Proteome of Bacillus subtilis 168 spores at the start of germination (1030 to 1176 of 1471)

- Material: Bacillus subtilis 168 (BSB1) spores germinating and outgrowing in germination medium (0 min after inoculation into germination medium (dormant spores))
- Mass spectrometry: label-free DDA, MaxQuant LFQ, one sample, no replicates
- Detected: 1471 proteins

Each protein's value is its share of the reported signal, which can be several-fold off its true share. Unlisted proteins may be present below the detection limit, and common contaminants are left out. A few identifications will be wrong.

- yczJ Uncharacterized protein YczJ — 33 ppm
- yoaM Abasic site processing protein YoaM — 33 ppm
- ybcI Uncharacterized protein YbcI — 33 ppm
- yrkD Uncharacterized protein YrkD — 33 ppm
- rlmN Probable dual-specificity RNA methyltransferase RlmN — 33 ppm
- yerH Uncharacterized lipoprotein YerH — 33 ppm
- ykhA Uncharacterized acyl-CoA thioester hydrolase YkhA — 33 ppm
- sat Sulfate adenylyltransferase — 33 ppm
- yutD Putative antitoxin YutD — 32 ppm
- tsaD tRNA N6-adenosine threonylcarbamoyltransferase — 32 ppm
- dsdA Probable D-serine dehydratase — 32 ppm
- yunD Uncharacterized metallophosphoesterase YunD — 32 ppm
- swrC Swarming motility protein SwrC — 31 ppm
- trhP1 tRNA hydroxylation protein P1 — 31 ppm
- dhbB Isochorismatase — 31 ppm
- sunI Sublancin immunity protein SunI — 31 ppm
- fhuD Iron(3+)-hydroxamate-binding protein FhuD — 30 ppm
- yvcN Uncharacterized acetyltransferase YvcN — 30 ppm
- lutP L-lactate permease — 30 ppm
- argC N-acetyl-gamma-glutamyl-phosphate reductase — 30 ppm
- cobB NAD-dependent protein deacetylase — 30 ppm
- dacA D-alanyl-D-alanine carboxypeptidase DacA — 30 ppm
- folK 2-amino-4-hydroxy-6-hydroxymethyldihydropteridine pyrophosphokinase — 30 ppm
- yydF Putative exported peptide YydF — 30 ppm
- ysoA TPR repeat-containing protein YsoA — 30 ppm
- mtlF Mannitol-specific phosphotransferase enzyme IIA component — 30 ppm
- parC DNA topoisomerase 4 subunit A — 30 ppm
- ywbD Putative ribosomal RNA large subunit methyltransferase YwbD — 30 ppm
- rsmA Ribosomal RNA small subunit methyltransferase A — 30 ppm
- trhP2 tRNA hydroxylation protein P2 — 30 ppm
- yqiK Uncharacterized protein YqiK — 30 ppm
- yjhA Uncharacterized lipoprotein YjhA — 29 ppm
- ohrR Organic hydroperoxide resistance transcriptional regulator — 29 ppm
- yfhH Uncharacterized protein YfhH — 29 ppm
- ymaB Protein YmaB — 29 ppm
- ytkP Probable cysteine synthase — 29 ppm
- ftsE Cell division ATP-binding protein FtsE — 29 ppm
- cssR Transcriptional regulatory protein CssR — 29 ppm
- yuxL Uncharacterized peptidase YuxL — 29 ppm
- cspR Putative tRNA (cytidine(34)-2'-O)-methyltransferase — 29 ppm
- gabT Probable 4-aminobutyrate aminotransferase — 29 ppm
- ysdB Sigma-w pathway protein YsdB — 29 ppm
- rghR HTH-type transcriptional repressor RghR — 29 ppm
- ykzS Uncharacterized protein YkzS — 29 ppm
- yurK Uncharacterized HTH-type transcriptional regulator YurK — 28 ppm
- yabB Probable RNA methyltransferase YabB — 28 ppm
- ohrA Organic hydroperoxide resistance protein OhrA — 28 ppm
- dacF D-alanyl-D-alanine carboxypeptidase DacF — 28 ppm
- tdh L-threonine 3-dehydrogenase — 28 ppm
- ispE 4-diphosphocytidyl-2-C-methyl-D-erythritol kinase — 28 ppm
- ywdI Uncharacterized protein YwdI — 28 ppm
- yrdC Uncharacterized isochorismatase family protein YrdC — 28 ppm
- miaB tRNA-2-methylthio-N(6)-dimethylallyladenosine synthase — 28 ppm
- gcvPA Probable glycine dehydrogenase (decarboxylating) subunit 1 — 28 ppm
- aadK Aminoglycoside 6-adenylyltransferase — 28 ppm
- ispA Farnesyl diphosphate synthase — 27 ppm
- yqjY Uncharacterized protein YqjY — 27 ppm
- cheR Chemotaxis protein methyltransferase — 27 ppm
- floT Flotillin-like protein FloT — 27 ppm
- pksL Polyketide synthase PksL — 27 ppm
- ytoP Putative aminopeptidase YtoP — 26 ppm
- yugH Putative aminotransferase YugH — 26 ppm
- yqxD UPF0178 protein YqxD — 26 ppm
- prmC Release factor glutamine methyltransferase — 26 ppm
- cse60 Sporulation protein cse60 — 26 ppm
- lrpC HTH-type transcriptional regulator LrpC — 26 ppm
- moaB Molybdenum cofactor biosynthesis protein B — 26 ppm
- kduD 2-dehydro-3-deoxy-D-gluconate 5-dehydrogenase — 26 ppm
- rpmI Large ribosomal subunit protein bL35 — 26 ppm
- yfkJ Low molecular weight protein-tyrosine-phosphatase YfkJ — 26 ppm
- dppA D-aminopeptidase — 26 ppm
- abh Putative transition state regulator Abh — 26 ppm
- rplP Large ribosomal subunit protein uL16 — 25 ppm
- defA Peptide deformylase 1 — 25 ppm
- ilvK Branched-chain-amino-acid aminotransferase 2 — 25 ppm
- queC 7-cyano-7-deazaguanine synthase — 25 ppm
- rapB Response regulator aspartate phosphatase B — 25 ppm
- ppsD Plipastatin synthase subunit D — 25 ppm
- yopQ SPbeta prophage-derived uncharacterized protein YopQ — 25 ppm
- udk Uridine kinase — 25 ppm
- yjlD NADH dehydrogenase-like protein YjlD — 25 ppm
- murG UDP-N-acetylglucosamine--N-acetylmuramyl-(pentapeptide) pyrophosphoryl-undecaprenol N-acetylglucosamine transferase — 25 ppm
- dus1 Probable tRNA-dihydrouridine synthase 1 — 25 ppm
- rsbW Serine-protein kinase RsbW — 25 ppm
- spoVAF Stage V sporulation protein AF — 25 ppm
- thrC Threonine synthase — 25 ppm
- acyP Acylphosphatase — 24 ppm
- maeA NAD-dependent malic enzyme 2 — 24 ppm
- proG Pyrroline-5-carboxylate reductase 3 — 24 ppm
- tagE Poly(glycerol-phosphate) alpha-glucosyltransferase — 24 ppm
- ylxM UPF0122 protein YlxM — 24 ppm
- yopO SPbeta prophage-derived uncharacterized HTH-type transcriptional regulator YopO — 24 ppm
- tenI Thiazole tautomerase — 24 ppm
- sdhB Succinate dehydrogenase iron-sulfur subunit — 24 ppm
- dppE Dipeptide-binding protein DppE — 23 ppm
- yvcJ Nucleotide-binding protein YvcJ — 23 ppm
- ypiF Uncharacterized protein YpiF — 23 ppm
- cwlO Peptidoglycan DL-endopeptidase CwlO — 23 ppm
- ppaX Pyrophosphatase PpaX — 23 ppm
- csoR Copper-sensing transcriptional repressor CsoR — 23 ppm
- albC Putative ABC transporter ATP-binding protein AlbC — 23 ppm
- bshB2 Probable N-acetyl-alpha-D-glucosaminyl L-malate deacetylase 2 — 23 ppm
- ykqA Putative gamma-glutamylcyclotransferase YkqA — 23 ppm
- yozI Uncharacterized protein YozI — 23 ppm
- ythA Putative cytochrome bd menaquinol oxidase subunit I — 23 ppm
- flgG Flagellar basal-body rod protein FlgG — 23 ppm
- dck Deoxyadenosine/deoxycytidine kinase — 23 ppm
- degV Protein DegV — 23 ppm
- yjhB Putative ADP-ribose pyrophosphatase YjhB — 22 ppm
- ytcQ Polygalacturonan/rhamnogalacturonan-binding protein YtcQ — 22 ppm
- glnR HTH-type transcriptional regulator GlnR — 22 ppm
- ypzJ Uncharacterized protein YpzJ — 22 ppm
- yclQ Petrobactin-binding protein YclQ — 22 ppm
- yhfF Uncharacterized protein YhfF — 22 ppm
- sul Dihydropteroate synthase — 22 ppm
- cheW Chemotaxis protein CheW — 22 ppm
- ytkK Putative oxidoreductase YtkK — 22 ppm
- cca CCA-adding enzyme — 22 ppm
- yvrH Transcriptional regulatory protein YvrH — 22 ppm
- moaE Molybdopterin synthase catalytic subunit — 22 ppm
- fin Anti-sigma-F factor Fin — 22 ppm
- yfmC Fe(3+)-citrate-binding protein YfmC — 22 ppm
- yxeB Iron(3+)-hydroxamate-binding protein YxeB — 22 ppm
- yybI Uncharacterized protein YybI — 22 ppm
- pbpD Penicillin-binding protein 4 — 21 ppm
- cotJC Protein CotJC — 21 ppm
- pksG Polyketide biosynthesis 3-hydroxy-3-methylglutaryl-ACP synthase PksG — 21 ppm
- yxbC Uncharacterized protein YxbC — 21 ppm
- secG Probable protein-export membrane protein SecG — 21 ppm
- yxjG Uncharacterized protein YxjG — 21 ppm
- levD PTS system fructose-specific EIIA component — 21 ppm
- ytxG UPF0478 protein YtxG — 21 ppm
- acsA Acetyl-coenzyme A synthetase — 21 ppm
- dhaS Putative aldehyde dehydrogenase DhaS — 21 ppm
- yrhD Uncharacterized protein YrhD — 21 ppm
- galK Galactokinase — 21 ppm
- thyA1 Thymidylate synthase 1 — 21 ppm
- pyrAB Carbamoyl phosphate synthase pyrimidine-specific large chain — 20 ppm
- disA DNA integrity scanning protein DisA — 20 ppm
- ywqG Uncharacterized protein YwqG — 20 ppm
- recF DNA replication and repair protein RecF — 20 ppm
- ycgL Uncharacterized protein YcgL — 20 ppm
- gntR Gluconate operon transcriptional repressor — 20 ppm
- yncM Uncharacterized protein YncM — 20 ppm
- recA Protein RecA — 20 ppm
- secY Protein translocase subunit SecY — 20 ppm
- arsR Arsenical resistance operon repressor — 20 ppm